# Mus musculus Tubb5 Tubulin beta-5 chain [P99024] (entries 1 to 221 of 665)

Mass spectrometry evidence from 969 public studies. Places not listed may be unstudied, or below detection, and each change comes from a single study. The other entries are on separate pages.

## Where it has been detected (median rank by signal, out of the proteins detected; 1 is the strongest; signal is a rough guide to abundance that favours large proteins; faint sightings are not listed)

- anterior presomitic mesoderm  rank 4 of 7500 (1 study)
- somites  rank 4 of 7500 (1 study)
- posterior presomitic mesoderm  rank 4 of 7400 (1 study)
- calvarial osteoblasts  rank 7 of 4800 (1 study)
- pluripotent stem cells  rank 9 of 7000 (1 study)
- muscle satellite cells  rank 6 of 2700 (1 study)
- cortical neurons (Mus musculus with West Nile virus)  rank 9 of 4800 (1 study)
- embryonic cerebral cortex  rank 12 of 6200 (2 studies, 5 to 18)
- spinal cord neural stem cells  rank 11 of 5400 (1 study)
- γδT17 cells  rank 13 of 6100 (1 study)
- neural stem cells  rank 10 of 3600 (4 studies, 3 to 63)
- hippocampal graft (Homo sapiens with Mus musculus)  rank 15 of 7600 (1 study)
- GT1-7 cells  rank 11 of 3700 (1 study)
- brainstem  rank 15 of 5000 (2 studies, 10 to 20)
- C2C12 myoblasts  rank 9 of 1700 (1 study)
- pancreatic cancer organoids  rank 16 of 5100 (1 study)
- cortical neurons  rank 16 of 4900 (9 studies, middle half 9 to 39)
- T-cell blasts  rank 16 of 4100 (1 study)
- inhibitory forebrain neurons  rank 16 of 3800 (1 study)
- renal proximal tubule cells  rank 12 of 2000 (1 study)
- tenocytes  rank 21 of 6200 (1 study)
- colon (Mus musculus with Citrobacter rodentium)  rank 19 of 4700 (1 study)
- induced regulatory T cells  rank 18 of 3800 (1 study)
- hematopoietic progenitor cells  rank 24 of 6600 (1 study)
- hepatocellular carcinoma tumor  rank 10 of 1100 (1 study)
- LM3 cells  rank 23 of 5800 (1 study)
- primary neurons  rank 22 of 5000 (2 studies, 4 to 41)
- Pfa1 embryonic fibroblasts  rank 14 of 1900 (1 study)
- neuroblastoma tumor  rank 30 of 8200 (2 studies, 30 to 31)
- C2C12 cells  rank 24 of 4900 (3 studies, 13 to 43)
- retinal progenitor cells  rank 24 of 4700 (1 study)
- 3T3-L1 adipocytes  rank 19 of 3000 (1 study)
- dorsal root ganglion  rank 31 of 7900 (3 studies, 24 to 32)
- somatosensory cortex  rank 6 of 250 (1 study)
- sciatic nerve  rank 28 of 5500 (6 studies, 3 to 130)
- hepatoma cells  rank 36 of 8600 (1 study)
- granulosa cells  rank 22 of 3200 (1 study)
- cardiac endothelial cells  rank 19 of 2100 (1 study)
- thymus  rank 37 of 7800 (3 studies, 35 to 72)
- Pfa1 cells  rank 27 of 4100 (1 study)
- lung adenocarcinoma cells  rank 32 of 5500 (1 study)
- retina  rank 28 of 3800 (14 studies, middle half 19 to 50)
- Hoxb8 progenitor cells  rank 31 of 4800 (1 study)
- hippocampal neurons  rank 39 of 7300 (2 studies, 36 to 42)
- cortical GFP-negative cells  rank 29 of 3900 (2 studies, 18 to 40)
- embryonic stem cells  rank 33 of 4900 (25 studies, middle half 20 to 110)
- embryonic fibroblasts  rank 32 of 4500 (24 studies, middle half 15 to 87)
- frontal cortex  rank 26 of 2800 (2 studies, 11 to 40)
- iKras PDAC cells  rank 35 of 5100 (1 study)
- tail tendon  rank 24 of 2300 (1 study)
- Y1 cells  rank 29 of 3400 (1 study)
- hematopoietic stem cells  rank 20 of 1500 (3 studies, 5 to 120)
- dorsal root ganglion macrophages  rank 22 of 1900 (1 study)
- microglia  rank 40 of 5600 (10 studies, middle half 18 to 79)
- NIH-3T3 cells  rank 35 of 4300 (9 studies, middle half 30 to 84)
- KPK cells  rank 33 of 3700 (1 study)
- gonadal white adipocytes  rank 48 of 7600 (1 study)
- activated T cells  rank 27 of 2300 (1 study)
- pulmonary artery smooth muscle cells  rank 27 of 2200 (1 study)
- pancreatic epithelial cells  rank 42 of 5400 (1 study)
- Hepa 1-6 cells  rank 45 of 6100 (2 studies, 16 to 74)
- BMA3.1A7 cells  rank 44 of 5500 (1 study)
- IMG microglial cells  rank 52 of 7700 (2 studies, 16 to 89)
- mixed forebrain culture  rank 35 of 3300 (1 study)
- J774A.1 cells (Mus musculus with Mycobacterium smegmatis)  rank 13 of 430 (1 study)
- preMegE bone marrow progenitors  rank 41 of 4200 (1 study)
- head  rank 48 of 5800 (1 study)
- motor cortex  rank 29 of 2100 (1 study)
- Th17 cells  rank 36 of 3100 (1 study)
- fetal liver HSPCs  rank 40 of 3800 (1 study)
- Neuro-2a cells  rank 48 of 5200 (4 studies, 10 to 98)
- preCFU-E bone marrow progenitors  rank 44 of 4400 (1 study)
- embryonic heart ventricle  rank 15 of 500 (1 study)
- bone marrow stromal cells  rank 20 of 800 (1 study)
- aortic root  rank 35 of 2400 (1 study)
- dentate gyrus  rank 44 of 3800 (2 studies, 16 to 72)
- C2C12 myotubes  rank 45 of 3800 (3 studies, 28 to 290)
- spinal cord macrophages  rank 67 of 8400 (1 study)
- bone marrow-derived macrophages (Mus musculus with Mycobacterium avium)  rank 34 of 2100 (1 study)
- neural retina  rank 58 of 6200 (2 studies, 27 to 90)
- spinal cord  rank 44 of 3300 (6 studies, 9 to 110)
- NCU10K cells  rank 47 of 3600 (1 study)
- cytotoxic T cells  rank 64 of 6600 (5 studies, 39 to 120)
- pancreatic cancer cells  rank 67 of 7100 (1 study)
- macrophages  rank 60 of 5500 (2 studies, 50 to 69)
- J774A.1 cells  rank 46 of 3200 (2 studies, 20 to 71)
- hypothalamus  rank 48 of 3600 (8 studies, middle half 35 to 73)
- PMJ2-R cells  rank 16 of 370 (1 study)
- dentate gyrus granule cell layer  rank 51 of 3700 (1 study)
- LSK hematopoietic stem and progenitor cells  rank 33 of 1500 (1 study)
- spleen  rank 66 of 6100 (13 studies, middle half 38 to 160)
- MC3T3 cells  rank 19 of 480 (1 study)
- CD8+ T cells  rank 66 of 5700 (13 studies, middle half 16 to 140)
- pericytes  rank 63 of 5000 (1 study)
- striatum  rank 62 of 4600 (10 studies, middle half 30 to 88)
- cone photoreceptors  rank 31 of 1100 (1 study)
- BV-2 cells  rank 72 of 6000 (5 studies, 36 to 170)
- CGR8 cells  rank 72 of 6000 (1 study)
- paw skin  rank 78 of 6900 (2 studies, 38 to 120)
- Hoxb8-derived neutrophils  rank 60 of 3900 (1 study)
- intestinal villus  rank 32 of 1000 (1 study)
- gastruloids  rank 72 of 5000 (1 study)
- MEF cells  rank 73 of 5100 (1 study)
- intestinal smooth muscle  rank 32 of 960 (1 study)
- hippocampal CA pyramidal cell layer  rank 64 of 3800 (1 study)
- intestinal crypt (Paneth cell-enriched)  rank 33 of 1000 (1 study)
- liver endothelial cells  rank 67 of 4100 (1 study)
- MIN6 cells  rank 79 of 5600 (2 studies, 14 to 140)
- cortico-hippocampal neurons  rank 65 of 3800 (1 study)
- corpus callosum  rank 76 of 5100 (2 studies, 68 to 83)
- cerebellum  rank 63 of 3400 (11 studies, middle half 38 to 110)
- MPC3 cells  rank 55 of 2500 (1 study)
- ovary  rank 94 of 6900 (2 studies, 38 to 150)
- bone marrow pro/pre-B cells  rank 73 of 4200 (1 study)
- mIMCD-3 cells  rank 82 of 5100 (2 studies, 12 to 150)
- RAW264.7 cells  rank 72 of 3800 (6 studies, 37 to 460)
- nucleus pulposus  rank 76 of 4300 (1 study)
- CLU177 cells  rank 76 of 4100 (1 study)
- pre-B cells  rank 66 of 3000 (2 studies, 46 to 85)
- Hoxb8-derived macrophages  rank 79 of 4300 (1 study)
- bone marrow myeloid cells  rank 21 of 300 (1 study)
- bone marrow-derived macrophages  rank 74 of 3600 (13 studies, middle half 39 to 190)
- medial prefrontal cortex  rank 61 of 2400 (1 study)
- neural progenitor cells  rank 61 of 2400 (3 studies, 42 to 66)
- humerus  rank 20 of 240 (1 study)
- rod photoreceptors  rank 42 of 1100 (1 study)
- intestine  rank 110 of 7600 (3 studies, 58 to 1700)
- cerebral cortex  rank 89 of 4500 (15 studies, middle half 30 to 240)
- ventral mesencephalon  rank 51 of 1500 (1 study)
- muscle stem cells  rank 100 of 5900 (2 studies, 14 to 190)
- circle of Willis  rank 85 of 4000 (1 study)
- hippocampus  rank 84 of 3900 (43 studies, middle half 48 to 260)
- immortalized macrophages  rank 79 of 3400 (2 studies, 57 to 100)
- brain  rank 89 of 4400 (46 studies, middle half 37 to 170)
- medial forebrain bundle  rank 52 of 1500 (1 study)
- immortalized bone marrow-derived macrophages  rank 91 of 4400 (5 studies, 29 to 270)
- caudate putamen  rank 53 of 1500 (1 study)
- cancer-associated fibroblasts  rank 100 of 5500 (1 study)
- mini-oocytes  rank 110 of 6000 (1 study)
- midbrain  rank 100 of 5100 (1 study)
- AML cells  rank 110 of 5600 (1 study)
- lineage-negative bone marrow cells  rank 94 of 4000 (1 study)
- hippocampal slice culture  rank 63 of 1800 (1 study)
- monocytic MDSCs  rank 65 of 1900 (1 study)
- intestinal organoids  rank 100 of 4600 (3 studies, 52 to 110)
- brain endothelial cells  rank 84 of 3100 (7 studies, 3 to 450)
- intestinal epithelial cells  rank 130 of 7300 (1 study)
- back skin  rank 93 of 3600 (1 study)
- leukemia stem cells  rank 120 of 6100 (2 studies, 91 to 150)
- bEnd.3 cells  rank 110 of 5300 (2 studies, 41 to 190)
- lymph node fibroblastic reticular cells  rank 83 of 2800 (1 study)
- RIL-175 cells  rank 70 of 1900 (1 study)
- cultured microglia  rank 140 of 7000 (1 study)
- KP-1 cells  rank 97 of 3600 (1 study)
- lung tumor-derived cells  rank 69 of 1800 (1 study)
- neocortex  rank 120 of 5100 (1 study)
- pancreatic islets  rank 120 of 5700 (6 studies, 31 to 560)
- Paneth cells  rank 110 of 4600 (1 study)
- peripheral nerve  rank 91 of 2900 (1 study)
- olfactory bulb  rank 96 of 3200 (2 studies, 95 to 96)
- blood progenitor cells  rank 150 of 8300 (1 study)
- late 2-cell embryo  rank 120 of 5200 (2 studies, 81 to 160)
- intestinal dendritic cells  rank 41 of 580 (1 study)
- late 1-cell embryo  rank 120 of 5200 (2 studies, 100 to 140)
- cortical cultures  rank 88 of 2700 (2 studies, 5 to 170)
- forepaw  rank 100 of 3500 (1 study)
- Paneth cells (Mus musculus with Salmonella enterica)  rank 120 of 4600 (1 study)
- embryo  rank 130 of 5400 (2 studies, 80 to 170)
- superior mesenteric artery  rank 87 of 2400 (1 study)
- skin  rank 90 of 2600 (4 studies, 50 to 160)
- RAW264.7 cells (Mus musculus with Streptococcus suis)  rank 94 of 2800 (1 study)
- full-grown oocytes  rank 100 of 3200 (2 studies, 69 to 140)
- cornea  rank 54 of 880 (1 study)
- MII oocytes  rank 110 of 3800 (4 studies, 21 to 160)
- activated B cells  rank 160 of 7800 (2 studies)
- mast cells  rank 150 of 6600 (1 study)
- jejunum  rank 130 of 4500 (4 studies, 15 to 780)
- cornea (Mus musculus with Homo sapiens)  rank 55 of 830 (1 study)
- MutuDC cells  rank 160 of 6400 (1 study)
- Ba/F3 cells  rank 140 of 4900 (3 studies, 92 to 150)
- embryo head  rank 170 of 7400 (1 study)
- lung endothelial cells  rank 59 of 900 (1 study)
- carotid artery  rank 34 of 300 (1 study)
- podocytes  rank 150 of 5500 (2 studies, 93 to 200)
- lung  rank 140 of 5000 (22 studies, middle half 66 to 340)
- tendon  rank 96 of 2300 (3 studies, 49 to 670)
- thoracic aorta  rank 140 of 4400 (2 studies, 110 to 160)
- cochlea  rank 74 of 1300 (1 study)
- astrocytes  rank 170 of 6800 (2 studies, 24 to 320)
- T cells  rank 150 of 5100 (4 studies, 40 to 1300)
- glomerular endothelial cells  rank 140 of 4000 (1 study)
- nucleus accumbens  rank 89 of 1700 (4 studies, 55 to 300)
- reprogrammed hepatocytes  rank 140 of 3800 (1 study)
- periodontal ligament  rank 49 of 500 (1 study)
- mammary tumor cells  rank 120 of 2800 (2 studies)
- kidney medullary cells  rank 150 of 4200 (1 study)
- cortex  rank 130 of 3400 (4 studies, 28 to 460)
- testis  rank 160 of 4800 (10 studies, middle half 92 to 270)
- CD4+ T cells  rank 180 of 6100 (9 studies, middle half 60 to 440)
- primary myoblasts  rank 180 of 5000 (2 studies, 27 to 320)
- bone marrow monocytes  rank 160 of 4100 (1 study)
- stomach  rank 220 of 7700 (3 studies, 58 to 260)
- marginal zone B cells  rank 180 of 4900 (1 study)
- cultured hippocampal neurons  rank 170 of 4400 (1 study)
- splenic marginal zone B cells  rank 180 of 4900 (1 study)
- alveolar macrophages  rank 170 of 4000 (1 study)
- calvaria  rank 180 of 4600 (1 study)
- myeloid-derived suppressor cells  rank 50 of 340 (1 study)
- activated splenocytes  rank 190 of 5000 (1 study)
- plantaris muscle  rank 47 of 300 (1 study)
- glomeruli  rank 270 of 9700 (1 study)
- spleen T cells  rank 160 of 3300 (1 study)
- osteoclasts  rank 170 of 3400 (1 study)
- kidney glomerulus  rank 270 of 8800 (1 study)
- lens  rank 170 of 3100 (2 studies, 140 to 190)
- germinal vesicle oocytes  rank 180 of 3800 (2 studies, 110 to 260)
- colon tuft cells  rank 86 of 830 (1 study)
- cecal submucosal edema  rank 140 of 2100 (1 study)
- tear fluid  rank 110 of 1300 (2 studies, 49 to 170)
- small cell lung cancer cells  rank 230 of 5700 (1 study)
- primary hepatocytes  rank 220 of 4900 (2 studies, 94 to 340)